tnnt3a Fast skeletal muscle troponin T, Danio rerio

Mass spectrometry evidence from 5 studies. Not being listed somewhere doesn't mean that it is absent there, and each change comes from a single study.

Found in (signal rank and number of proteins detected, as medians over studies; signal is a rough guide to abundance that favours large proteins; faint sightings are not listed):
- larval trunk | no. 190 of 5700 (1 study)
- embryo | no. 150 of 1500 (3 studies, 140 to 540)
- larva | no. 200 of 1300 (1 study)